srp-6 (Serine or cysteine protease inhibitor) in Caenorhabditis elegans

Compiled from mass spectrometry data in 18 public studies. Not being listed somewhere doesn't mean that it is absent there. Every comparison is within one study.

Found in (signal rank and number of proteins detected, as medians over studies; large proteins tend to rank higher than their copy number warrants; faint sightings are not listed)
- whole worm  rank 460 of 1400 (1 study)
- dauer larva  rank 1500 of 3100 (1 study)
- whole organism  rank 1800 of 4500 (5 studies, 1200 to 3400)
- adult worm  rank 1200 of 1900 (1 study)
- whole animal  rank 2300 of 5000 (3 studies, 1100 to 2400)
- whole body  rank 2800 of 5100 (3 studies, 2000 to 3200)
- young adult  rank 3000 of 5200 (2 studies, 2200 to 3700)

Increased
- adult day 10 vs adult day 1 [single whole adult Caenorhabditis elegans worms]: 2.2x (n=10)
- adult day 5 vs adult day 1 [single whole adult Caenorhabditis elegans worms]: 3x (n=11)
- day 6 vs day 0, wild type [insoluble protein aggregates from Caenorhabditis elegans]: 1.7x (n=3)
- added Sip1 vs no added chaperone [insoluble fraction of lysate from non-synchronized hsp-17 deletion Caenorhabditis elegans heated at 37 °C]: 2.6x (n=4)
- day 15 vs day 1 of adulthood, wild type [whole adult C. elegans worms]: 1.9x (n=4)

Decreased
- L3 larvae (exiting dauer) vs dauer larvae [whole daf-2(e1370) mutant Caenorhabditis elegans larvae]: 11x (n=3)
- added Sip1 vs no added chaperone [soluble fraction of lysate from non-synchronized hsp-17 deletion Caenorhabditis elegans heated at 37 °C]: 2.1x (n=4)

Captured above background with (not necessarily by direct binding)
- Sip1 pull-down vs pre-immune serum control, at 20 °C [antiserum co-immunoprecipitations from lysate of mixed-stage Caenorhabditis elegans worms]: 2.8x (n=3)
- Hsp16.2 pull-down vs pre-immune serum control, at 20 °C [antiserum co-immunoprecipitations from lysate of mixed-stage Caenorhabditis elegans worms]: 3.8x (n=3)
- Sip1 pull-down vs pre-immune serum control, at 37 °C [antiserum co-immunoprecipitations from lysate of mixed-stage Caenorhabditis elegans worms]: 9.6x (n=3)
- Hsp16.2 pull-down vs pre-immune serum control, at 37 °C [antiserum co-immunoprecipitations from lysate of mixed-stage Caenorhabditis elegans worms]: 11x (n=3)